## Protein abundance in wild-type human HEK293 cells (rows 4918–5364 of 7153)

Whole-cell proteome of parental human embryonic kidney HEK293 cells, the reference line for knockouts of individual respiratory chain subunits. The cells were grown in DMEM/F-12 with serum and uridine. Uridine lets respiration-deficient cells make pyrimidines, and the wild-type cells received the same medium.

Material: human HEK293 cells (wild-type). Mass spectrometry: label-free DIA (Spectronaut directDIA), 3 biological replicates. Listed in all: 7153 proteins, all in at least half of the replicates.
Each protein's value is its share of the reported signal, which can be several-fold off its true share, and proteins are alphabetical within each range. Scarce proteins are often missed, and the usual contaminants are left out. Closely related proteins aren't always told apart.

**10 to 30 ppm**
- ATP-binding cassette sub-family B member 6 (ABCB6)
- Alpha/beta hydrolase domain-containing protein 17A (ABHD17A)
- Long-chain specific acyl-CoA dehydrogenase, mitochondrial (ACADL)
- Arf-GAP with coiled-coil, ANK repeat and PH domain-containing protein 2 (ACAP2)
- Acyl-CoA-binding domain-containing protein 7 (ACBD7)
- Adenosine deaminase (ADA)
- Disintegrin and metalloproteinase domain-containing protein 15 (ADAM15)
- A disintegrin and metalloproteinase with thrombospondin motifs 1 (ADAMTS1)
- Probable inactive tRNA-specific adenosine deaminase-like protein 3 (ADAT3)
- Adhesion G protein-coupled receptor E5 (ADGRE5)
- 1-acyl-sn-glycerol-3-phosphate acyltransferase beta (AGPAT2)
- 1-acyl-sn-glycerol-3-phosphate acyltransferase delta (AGPAT4)
- Dol-P-Glc:Glc(2)Man(9)GlcNAc(2)-PP-Dol alpha-1,2-glucosyltransferase (ALG10/ALG10B)
- GDP-Man:Man(3)GlcNAc(2)-PP-Dol alpha-1,2-mannosyltransferase (ALG11)
- Alpha-1,3/1,6-mannosyltransferase ALG2 (ALG2)
- Dol-P-Man:Man(5)GlcNAc(2)-PP-Dol alpha-1,3-mannosyltransferase (ALG3)
- Nucleic acid dioxygenase ALKBH1 (ALKBH1)
- DNA oxidative demethylase ALKBH2 (ALKBH2)
- Mineralization regulator ANKH (ANKH)
- Serine/threonine-protein phosphatase 6 regulatory ankyrin repeat subunit B (ANKRD44)
- Serine/threonine-protein phosphatase 6 regulatory ankyrin repeat subunit C (ANKRD52)
- Ankyrin repeat domain-containing protein 54 (ANKRD54)
- Anosmin-1 (ANOS1)
- Apoptotic protease-activating factor 1 (APAF1)
- Amyloid beta precursor protein binding family B member 1 (APBB1)
- Methylthioribulose-1-phosphate dehydratase (APIP)
- DCC-interacting protein 13-beta (APPL2)
- Aprataxin (APTX)
- Brefeldin A-inhibited guanine nucleotide-exchange protein 1 (ARFGEF1)
- Rho guanine nucleotide exchange factor 12 (ARHGEF12)
- Rho guanine nucleotide exchange factor 18 (ARHGEF18)
- ADP-ribosylation factor-like protein 5B (ARL5B)
- Arylsulfatase B (ARSB)
- Splicing regulator ARVCF (ARVCF)
- Activating signal cointegrator 1 complex subunit 1 (ASCC1)
- Cyclic AMP-dependent transcription factor ATF-7 (ATF7)
- Autophagy-related protein 2 homolog A (ATG2A)
- Autophagy-related protein 2 homolog B (ATG2B)
- Autophagy protein 5 (ATG5)
- Calcium-transporting ATPase type 2C member 1 (ATP2C1)
- Probable phospholipid-transporting ATPase IIA (ATP9A)
- ATP synthase mitochondrial F1 complex assembly factor 2 (ATPAF2)
- Attractin (ATRN)
- Galactosylgalactosylxylosylprotein 3-beta-glucuronosyltransferase 3 (B3GAT3)
- Beta-1,3-glucosyltransferase (B3GLCT)
- 2-oxoisovalerate dehydrogenase subunit beta, mitochondrial (BCKDHB)
- Beclin-1 (BECN1)
- Protein bicaudal D homolog 1 (BICD1)
- Biogenesis of lysosome-related organelles complex 1 subunit 5 (BLOC1S5)
- BLOC-1-related complex subunit 8 (BORCS8)
- Biotinidase (BTD)
- UPF0711 protein C18orf21 (C18orf21)
- Carbonic anhydrase 5B, mitochondrial (CA5B)
- Splicing factor Cactin (CACTIN)
- CDK2-associated and cullin domain-containing protein 1 (CACUL1)
- Protein CASC3 (CASC3)
- Caspase-8 (CASP8)
- Caveolae-associated protein 1 (CAVIN1)
- 3-oxoacyl-[acyl-carrier-protein] reductase (CBR4)
- Coiled-coil domain-containing protein 117 (CCDC117)
- Girdin (CCDC88A)
- Coiled-coil domain-containing protein 90B, mitochondrial (CCDC90B)
- Cyclin-H (CCNH)
- Cell division cycle protein 20 homolog (CDC20)
- Cyclin-dependent kinase 2-associated protein 1 (CDK2AP1)
- Cerebellar degeneration-related protein 2 (CDR2)
- Centromere protein S (CENPS)
- Centromere protein U (CENPU)
- Centrosomal protein of 192 kDa (CEP192)
- Centrosomal protein of 44 kDa (CEP44)
- Charged multivesicular body protein 7 (CHMP7)
- Chondroitin sulfate synthase 2 (CHPF)
- Inhibitor of nuclear factor kappa-B kinase subunit alpha (CHUK)
- Corepressor interacting with RBPJ 1 (CIR1)
- Citron Rho-interacting kinase (CIT)
- H(+)/Cl(-) exchange transporter 3 (CLCN3)
- Calmegin (CLGN)
- Calponin-2 (CNN2)
- Metal transporter CNNM4 (CNNM4)
- Protein canopy homolog 4 (CNPY4)
- Conserved oligomeric Golgi complex subunit 2 (COG2)
- Conserved oligomeric Golgi complex subunit 4 (COG4)
- Conserved oligomeric Golgi complex subunit 8 (COG8)
- Collectin-12 (COLEC12)
- COMM domain-containing protein 8 (COMMD8)
- Cytochrome c oxidase assembly protein COX11, mitochondrial (COX11)
- Copine-2 (CPNE2)
- Carnitine O-acetyltransferase (CRAT)
- Cysteine-rich PDZ-binding protein (CRIPT)
- Alpha-catulin (CTNNAL1)
- Cytochrome b-245 chaperone 1 (CYBC1)
- DDB1- and CUL4-associated factor 1 (DCAF1)
- Probable ATP-dependent RNA helicase DDX59 (DDX59)
- C-myc promoter-binding protein (DENND4A)
- Derlin-2 (DERL2)
- Desumoylating isopeptidase 1 (DESI1)
- Diacylglycerol kinase epsilon (DGKE)
- Dehydrogenase/reductase SDR family member 13 (DHRS13)
- Protein diaphanous homolog 3 (DIAPH3)
- ATP synthase subunit s, mitochondrial (DMAC2L)
- DmX-like protein 1 (DMXL1)
- DnaJ homolog subfamily B member 4 (DNAJB4)
- DnaJ homolog subfamily C member 13 (DNAJC13)
- Protein downstream neighbor of Son (DONSON)
- UDP-N-acetylglucosamine--dolichyl-phosphate N-acetylglucosaminephosphotransferase (DPAGT1)
- Protein DPCD (DPCD)
- Zinc finger protein neuro-d4 (DPF1)
- Protein C-mannosyl-transferase DPY19L1 (DPY19L1)
- Dystrobrevin beta (DTNB)
- Dual specificity protein phosphatase 12 (DUSP12)
- Protein EFR3 homolog A (EFR3A)
- Epidermal growth factor receptor (EGFR)
- EARP and GARP complex-interacting protein 1 (EIPR1)
- Engulfment and cell motility protein 2 (ELMO2)
- Elongator complex protein 2 (ELP2)
- Endosome-associated-trafficking regulator 1 (ENTR1)
- Enhancer of polycomb homolog 2 (EPC2)
- Endoplasmic reticulum aminopeptidase 2 (ERAP2)
- Receptor tyrosine-protein kinase erbB-2 (ERBB2)
- General transcription and DNA repair factor IIH helicase/translocase subunit XPB (ERCC3)
- Steroid hormone receptor ERR1 (ESRRA)
- Persulfide dioxygenase ETHE1, mitochondrial (ETHE1)
- Ethanolamine kinase 1 (ETNK1)
- Exocyst complex component 6B (EXOC6B)
- FAS-associated death domain protein (FADD)
- Fas apoptotic inhibitory molecule 1 (FAIM)
- Protein FAM107B (FAM107B)
- Protein FAM117B (FAM117B)
- Myelin-associated neurite-outgrowth inhibitor (FAM168B)
- Protein FAM177A1 (FAM177A1)
- Protein FAM83B (FAM83B)
- F-box only protein 3 (FBXO3)
- FGFR1 oncogene partner 2 (FGFR1OP2)
- Fidgetin-like protein 1 (FIGNL1)
- Acyl-coenzyme A diphosphatase FITM2 (FITM2)
- FK506-binding protein 15 (FKBP15)
- Protein farnesyltransferase subunit beta (FNTB)
- Focadhesin (FOCAD)
- Forkhead box protein O3 (FOXO3)
- Folylpolyglutamate synthase, mitochondrial (FPGS)
- FRAS1-related extracellular matrix protein 2 (FREM2)
- Alpha-(1,6)-fucosyltransferase (FUT8)
- FYVE and coiled-coil domain-containing protein 1 (FYCO1)
- Polypeptide N-acetylgalactosaminyltransferase 1 (GALNT1)
- Guanidinoacetate N-methyltransferase (GAMT)
- GRIP and coiled-coil domain-containing protein 1 (GCC1)
- FAD-linked sulfhydryl oxidase ALR (GFER)
- Glutathione hydrolase 1 proenzyme (GGT1)
- Glucocorticoid modulatory element-binding protein 1 (GMEB1)
- Glucocorticoid modulatory element-binding protein 2 (GMEB2)
- Guanine nucleotide-binding protein G(z) subunit alpha (GNAZ)
- Guanine nucleotide-binding protein-like 3-like protein (GNL3L)
- Golgi SNAP receptor complex member 2 (GOSR2)
- Glycerol-3-phosphate acyltransferase 4 (GPAT4)
- Genetic suppressor element 1 (GSE1)
- Maleylacetoacetate isomerase (GSTZ1)
- General transcription factor IIH subunit 4 (GTF2H4)
- Putative GTP-binding protein 6 (GTPBP6)
- Guanosine-3',5'-bis(diphosphate) 3'-pyrophosphohydrolase MESH1 (HDDC3)
- E3 ISG15--protein ligase HERC5 (HERC5)
- Hydroxymethylglutaryl-CoA lyase, mitochondrial (HMGCL)
- HMG domain-containing protein 4 (HMGXB4)
- Homeobox protein Hox-A13 (HOXA13)
- Interferon alpha/beta receptor 1 (IFNAR1)
- Interferon gamma receptor 1 (IFNGR1)
- Intraflagellar transport protein 74 homolog (IFT74)
- Immunoglobulin superfamily member 8 (IGSF8)
- Inhibitor of growth protein 3 (ING3)
- SOSS complex subunit C (INIP)
- Chromatin-remodeling ATPase INO80 (INO80)
- Inositol polyphosphate-4-phosphatase type I A (INPP4A)
- Ras GTPase-activating-like protein IQGAP3 (IQGAP3)
- Iron-sulfur cluster assembly 1 homolog, mitochondrial (ISCA1)
- T-cell immunomodulatory protein (ITFG1)
- Integrin beta-5 (ITGB5)
- Protein Jade-3 (JADE3)
- Histone acetyltransferase KAT8 (KAT8)
- Lysine-specific demethylase 2B (KDM2B)
- Kinesin-like protein KIF20B (KIF20B)
- Kin of IRRE-like protein 1 (KIRREL1)
- Kelch-like protein 11 (KLHL11)
- Kinetochore-associated protein 1 (KNTC1)
- Trans-3-hydroxy-L-proline dehydratase (L3HYPDH)
- Serine beta-lactamase-like protein LACTB, mitochondrial (LACTB)
- Laminin subunit alpha-4 (LAMA4)
- Laminin subunit gamma-3 (LAMC3)
- Low-density lipoprotein receptor (LDLR)
- LIM domain-containing protein 2 (LIMD2)
- Protein lin-7 homolog B (LIN7B)
- Leucine-rich repeats and immunoglobulin-like domains protein 3 (LRIG3)
- Volume-regulated anion channel subunit LRRC8C (LRRC8C)
- Mannosyl-oligosaccharide 1,2-alpha-mannosidase IB (MAN1A2)
- Dual specificity mitogen-activated protein kinase kinase 7 (MAP2K7)
- Mitogen-activated protein kinase 9 (MAPK9)
- MAP kinase-activated protein kinase 2 (MAPKAPK2)
- MAP kinase-activated protein kinase 5 (MAPKAPK5)
- MARVEL domain-containing protein 2 (MARVELD2)
- Methylcrotonoyl-CoA carboxylase subunit alpha, mitochondrial (MCCC1)
- Methylmalonyl-CoA epimerase, mitochondrial (MCEE)
- Protein MCM10 homolog (MCM10)
- Mucolipin-3 (MCOLN3)
- Calcium uniporter regulatory subunit MCUb, mitochondrial (MCUB)
- Mediator of RNA polymerase II transcription subunit 14 (MED14)
- Mediator of RNA polymerase II transcription subunit 22 (MED22)
- Mediator of RNA polymerase II transcription subunit 31 (MED31)
- Mediator of RNA polymerase II transcription subunit 9 (MED9)
- tRNA (guanine-N(7)-)-methyltransferase (METTL1)
- Calcium uptake protein 2, mitochondrial (MICU2)
- Mitotic deacetylase-associated SANT domain protein (MIDEAS)
- Mesoderm induction early response protein 1 (MIER1)
- GATOR2 complex protein MIOS (MIOS)
- DNA mismatch repair protein Mlh1 (MLH1)
- Protein ENL (MLLT1)
- Malonyl-CoA decarboxylase, mitochondrial (MLYCD)
- rRNA methyltransferase 1, mitochondrial (MRM1)
- rRNA methyltransferase 2, mitochondrial (MRM2)
- Magnesium transporter MRS2 homolog, mitochondrial (MRS2)
- DNA mismatch repair protein Msh3 (MSH3)
- Methionine-R-sulfoxide reductase B3 (MSRB3)
- Mitochondrial amidoxime-reducing component 1 (MTARC1)
- Transcription termination factor 2, mitochondrial (MTERF2)
- Phosphatidylinositol-3,5-bisphosphate 3-phosphatase MTMR6 (MTMR6)
- Myeloid-associated differentiation marker (MYADM)
- Myb-related protein B (MYBL2)
- Unconventional myosin-Ie (MYO1E)
- Mitotic-spindle organizing protein 2A (MZT2A)
- N-acylethanolamine-hydrolyzing acid amidase (NAAA)
- SOSS complex subunit B1 (NABP2)
- Nuclear distribution protein nudE homolog 1 (NDE1)
- NEDD4 family-interacting protein 2 (NDFIP2)
- Nebulette (NEBL)
- Nectin-1 (NECTIN1)
- Protein NEDD1 (NEDD1)
- Neurofilament medium polypeptide (NEFM)
- Nuclear factor of activated T-cells, cytoplasmic 1 (NFATC1)
- Nuclear transcription factor Y subunit alpha (NFYA)
- Nuclear receptor subfamily 2 group C member 2 (NR2C2)
- Neuropilin-2 (NRP2)
- Histone-lysine N-methyltransferase NSD3 (NSD3)
- NAD-capped RNA hydrolase NUDT12 (NUDT12)
- U8 snoRNA-decapping enzyme (NUDT16)
- Mitochondrial coenzyme A diphosphatase NUDT8 (NUDT8)
- Numb-like protein (NUMBL)
- 2-oxoglutarate and iron-dependent oxygenase domain-containing protein 3 (OGFOD3)
- ORM1-like protein 3 (ORMDL3)
- tRNA N6-adenosine threonylcarbamoyltransferase, mitochondrial (OSGEPL1)
- OTU domain-containing protein 5 (OTUD5)
- Oxidoreductase NAD-binding domain-containing protein 1 (OXNAD1)
- 3-oxoacyl-[acyl-carrier-protein] synthase, mitochondrial (OXSM)
- Proton-activated chloride channel (PACC1)
- Paladin (PALD1)
- Pannexin-1 (PANX1)
- Probable proline--tRNA ligase, mitochondrial (PARS2)
- Alpha-parvin (PARVA)
- Beta-parvin (PARVB)
- InaD-like protein (PATJ)
- mRNA (2'-O-methyladenosine-N(6)-)-methyltransferase (PCIF1)
- Pericentrin (PCNT)
- [Pyruvate dehydrogenase (acetyl-transferring)] kinase isozyme 2, mitochondrial (PDK2)
- [Pyruvate dehydrogenase [acetyl-transferring]]-phosphatase 1, mitochondrial (PDP1)
- Phosphatase and actin regulator 4 (PHACTR4)
- Phagosome assembly factor 1 (PHAF1)
- Phosphatidylinositol 3-kinase regulatory subunit alpha (PIK3R1)
- Phosphatidylserine decarboxylase proenzyme, mitochondrial (PISD)
- Membrane-associated tyrosine- and threonine-specific cdc2-inhibitory kinase (PKMYT1)
- Plakophilin-3 (PKP3)
- 1-phosphatidylinositol 4,5-bisphosphate phosphodiesterase beta-3 (PLCB3)
- 1-phosphatidylinositol 4,5-bisphosphate phosphodiesterase gamma-2 (PLCG2)
- Phospholipase D1 (PLD1)
- Pleckstrin homology domain-containing family A member 7 (PLEKHA7)
- Phospholipid scramblase 1 (PLSCR1)
- Phosphomannomutase 1 (PMM1)
- Probable thioesterase PNKD (PNKD)
- Paraneoplastic antigen Ma1 (PNMA1)
- Podocalyxin-like protein 2 (PODXL2)
- Nuclear envelope pore membrane protein POM 121 (POM121)
- Proteasome maturation protein (POMP)
- Serine/threonine-protein phosphatase 2A 55 kDa regulatory subunit B delta isoform (PPP2R2D)
- Serine/threonine-protein phosphatase 4 regulatory subunit 3B (PPP4R3B)
- Serine/threonine-protein phosphatase 6 regulatory subunit 2 (PPP6R2)
- PR domain zinc finger protein 2 (PRDM2)
- Prolyl endopeptidase-like (PREPL)
- 5'-AMP-activated protein kinase subunit beta-1 (PRKAB1)
- Pre-mRNA-splicing factor 18 (PRPF18)
- Proline-rich protein 12 (PRR12)
- Proteasome assembly chaperone 4 (PSMG4)
- Receptor-type tyrosine-protein phosphatase S (PTPRS)
- Securin (PTTG1)
- Pyrroline-5-carboxylate reductase 3 (PYCR3)
- Rab11 family-interacting protein 5 (RAB11FIP5)
- Ras-related protein Rab-24 (RAB24)
- Rab9 effector protein with kelch motifs (RABEPK)
- Rab GTPase-activating protein 1 (RABGAP1)
- RAD51-associated protein 1 (RAD51AP1)
- Ribonucleoprotein PTB-binding 2 (RAVER2)
- Putative ribosome-binding factor A, mitochondrial (RBFA)
- RNA-binding protein 33 (RBM33)
- Retinoid-binding protein 7 (RBP7)
- Recombining binding protein suppressor of hairless (RBPJ)
- RCC1 domain-containing protein 1 (RCCD1)
- ATP-dependent DNA helicase Q5 (RECQL5)
- Reticulophagy regulator 2 (RETREG2)
- Regulator of G-protein signaling 10 (RGS10)
- Serine/threonine-protein kinase RIO2 (RIOK2)
- RecQ-mediated genome instability protein 2 (RMI2)
- Required for meiotic nuclear division protein 1 homolog (RMND1)
- E3 ubiquitin-protein ligase RNF13 (RNF13)
- E3 ubiquitin-protein ligase RNF25 (RNF25)
- RNA-binding region-containing protein 3 (RNPC3)
- Retinitis pigmentosa 9 protein (RP9)
- Ribose-5-phosphate isomerase (RPIA)
- Ribosomal protein S6 kinase alpha-5 (RPS6KA5)
- Pseudouridylate synthase RPUSD2 (RPUSD2)
- Arginine/serine-rich coiled-coil protein 2 (RSRC2)
- Replication termination factor 2 (RTF2)
- Rhotekin (RTKN)
- Reticulon-1 (RTN1)
- Protein RUFY3 (RUFY3)
- Retinoic acid receptor RXR-beta (RXRB)
- Protein strawberry notch homolog 1 (SBNO1)
- S phase cyclin A-associated protein in the endoplasmic reticulum (SCAPER)
- Stearoyl-CoA desaturase 5 (SCD5)
- Secernin-3 (SCRN3)
- Succinate dehydrogenase cytochrome b560 subunit, mitochondrial (SDHC)
- Protein sidekick-1 (SDK1)
- Serine dehydratase-like (SDSL)
- Thioredoxin reductase-like selenoprotein T (SELENOT)
- Leukocyte elastase inhibitor (SERPINB1)
- Sestrin-2 (SESN2)
- Histone-lysine N-methyltransferase SETD1A (SETD1A)
- SH3 domain-binding protein 1 (SH3BP1)
- SH3 domain-containing kinase-binding protein 1 (SH3KBP1)
- S-phase kinase-associated protein 2 (SKP2)
- Solute carrier family 12 member 7 (SLC12A7)
- Solute carrier family 12 member 9 (SLC12A9)
- Organic cation/carnitine transporter 2 (SLC22A5)
- Solute carrier family 25 member 36 (SLC25A36)
- Mitochondrial outer membrane protein SLC25A46 (SLC25A46)
- Solute carrier family 35 member F6 (SLC35F6)
- Zinc transporter ZIP1 (SLC39A1)
- Solute carrier family 41 member 3 (SLC41A3)
- Sodium- and chloride-dependent glycine transporter 1 (SLC6A9)
- Cationic amino acid transporter 2 (SLC7A2)
- Structural maintenance of chromosomes protein 5 (SMC5)
- Serine/threonine-protein kinase SMG1 (SMG1)
- Snurportin-1 (SNUPN)
- Sorting nexin-19 (SNX19)
- Transcription factor Sp1 (SP1)
- Spermatogenesis-associated serine-rich protein 2 (SPATS2)
- Spondin-1 (SPON1)
- Squalene monooxygenase (SQLE)
- Serine/arginine-rich splicing factor 12 (SRSF12)
- Metalloreductase STEAP2 (STEAP2)
- Serine/threonine-protein kinase 11-interacting protein (STK11IP)
- Syntaxin-binding protein 4 (STXBP4)
- Syntaxin-binding protein 5 (STXBP5)
- Sushi domain-containing protein 5 (SUSD5)
- SUZ RNA-binding domain-containing (SZRD1)
- TGF-beta-activated kinase 1 and MAP3K7-binding protein 2 (TAB2)
- Transcriptional adapter 3 (TADA3)
- Transcription initiation factor TFIID subunit 4 (TAF4)
- TAF6-like RNA polymerase II p300/CBP-associated factor-associated factor 65 kDa subunit 6L (TAF6L)
- Transcription initiation factor TFIID subunit 7 (TAF7)
- Transcription initiation factor TFIID subunit 9B (TAF9B)
- Tubulin-specific chaperone cofactor E-like protein (TBCEL)
- T-complex protein 11-like protein 1 (TCP11L1)
- Tyrosyl-DNA phosphodiesterase 2 (TDP2)
- Terminal nucleotidyltransferase 4B (TENT4B)
- Transferrin receptor protein 2 (TFR2)
- TGF-beta receptor type-1 (TGFBR1)
- THAP domain-containing protein 11 (THAP11)
- Threonine synthase-like 1 (THNSL1)
- Mitochondrial import inner membrane translocase subunit Tim17-A (TIMM17A)
- TIMELESS-interacting protein (TIPIN)
- Tight junction-associated protein 1 (TJAP1)
- Toll-like receptor 9 (TLR9)
- Protein TMED8 (TMED8)
- Transmembrane protein 181 (TMEM181)
- Transmembrane protein 185B (TMEM185B)
- Transmembrane protein 237 (TMEM237)
- Transmembrane protein 242 (TMEM242)
- Trimeric intracellular cation channel type B (TMEM38B)
- Transmembrane protein 94 (TMEM94)
- Trimethyllysine dioxygenase, mitochondrial (TMLHE)
- Tonsoku-like protein (TONSL)
- DNA topoisomerase 2-binding protein 1 (TOPBP1)
- Tubulin polymerization-promoting protein (TPPP)
- TNF receptor-associated factor 6 (TRAF6)
- Trafficking protein particle complex subunit 11 (TRAPPC11)
- Trafficking protein particle complex subunit 12 (TRAPPC12)
- Trafficking protein particle complex subunit 13 (TRAPPC13)
- Trafficking protein particle complex subunit 6B (TRAPPC6B)
- E3 ubiquitin-protein ligase TRIM11 (TRIM11)
- tRNA dimethylallyltransferase (TRIT1)
- tRNA (adenine(58)-N(1))-methyltransferase catalytic subunit TRMT61A (TRMT61A)
- tRNA 2'-phosphotransferase 1 (TRPT1)
- 18S rRNA aminocarboxypropyltransferase (TSR3)
- U5 small nuclear ribonucleoprotein TSSC4 (TSSC4)
- Tetratricopeptide repeat protein 27 (TTC27)
- Tumor suppressor candidate gene 1 protein (TUSC1)
- Tumor suppressor candidate 2 (TUSC2)
- Non-receptor tyrosine-protein kinase TYK2 (TYK2)
- UDP-N-acetylhexosamine pyrophosphorylase (UAP1)
- Ubiquitin-associated domain-containing protein 2 (UBAC2)
- Ubiquitin-conjugating enzyme E2 Q1 (UBE2Q1)
- Ubiquitin-like protein 3 (UBL3)
- Ubinuclein-1 (UBN1)
- 2-hydroxyacylsphingosine 1-beta-galactosyltransferase (UGT8)
- UL16-binding protein 1 (ULBP1)
- UL16-binding protein 2 (ULBP2)
- UL16-binding protein 3 (ULBP3)
- Serine/threonine-protein kinase ULK1 (ULK1)
- Regulator of nonsense transcripts 2 (UPF2)
- Ubiquinol-cytochrome c reductase complex assembly factor 1 (UQCC1)
- Ubiquitin carboxyl-terminal hydrolase 13 (USP13)
- Ubiquitin carboxyl-terminal hydrolase 19 (USP19)
- Ubiquitin carboxyl-terminal hydrolase 25 (USP25)
- Vang-like protein 1 (VANGL1)
- Very low-density lipoprotein receptor (VLDLR)
- Vacuolar ATPase assembly protein VMA12 (VMA12)
- Vacuolar ATPase assembly protein VMA22 (VMA22)
- Vacuolar protein sorting-associated protein 37A (VPS37A)
- Vacuolar protein sorting-associated protein 37B (VPS37B)
- Serine/threonine-protein kinase VRK2 (VRK2)
- Vesicle transport through interaction with t-SNAREs homolog 1A (VTI1A)
- Wings apart-like protein homolog (WAPL)
- WD repeat-containing protein 76 (WDR76)
- Telomerase Cajal body protein 1 (WRAP53)
- NEDD4-like E3 ubiquitin-protein ligase WWP2 (WWP2)
- Exportin-6 (XPO6)
- Zinc finger and BTB domain-containing protein 10 (ZBTB10)
- Zinc finger and BTB domain-containing protein 21 (ZBTB21)
- Zinc finger CCCH domain-containing protein 8 (ZC3H8)
- Zinc finger CCHC-type and RNA-binding motif-containing protein 1 (ZCRB1)
- Zinc finger CCCH-type with G patch domain-containing protein (ZGPAT)
- Zinc finger MIZ domain-containing protein 1 (ZMIZ1)
- Zinc finger MYM-type protein 3 (ZMYM3)
- Zinc finger protein 148 (ZNF148)
- Zinc finger protein 24 (ZNF24)
- Zinc finger protein 384 (ZNF384)
- Zinc finger protein 524 (ZNF524)
- Zinc finger protein 609 (ZNF609)
- Zinc finger protein 703 (ZNF703)
- Zinc-regulated GTPase metalloprotein activator 1A (ZNG1A)
- Zinc finger HIT domain-containing protein 3 (ZNHIT3)
- Box C/D snoRNA protein 1 (ZNHIT6)
- Protein zyg-11 homolog B (ZYG11B)